**SLC3A1 Aamy domain-containing protein, Sus scrofa**

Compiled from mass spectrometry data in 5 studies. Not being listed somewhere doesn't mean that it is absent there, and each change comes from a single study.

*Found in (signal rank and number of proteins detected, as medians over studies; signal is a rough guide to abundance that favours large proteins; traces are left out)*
kidney: no. 500 of 3300 (1 study)
feces (microbial community with Sus scrofa domesticus): no. 110 of 160 (1 study)
ileum: no. 1900 of 3300 (1 study)
proximal colon: no. 2000 of 3500 (1 study)

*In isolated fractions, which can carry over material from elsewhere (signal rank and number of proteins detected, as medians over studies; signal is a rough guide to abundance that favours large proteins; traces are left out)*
seminal plasma, extracellular vesicles: no. 220 of 1500 (2 studies, 100 to 340)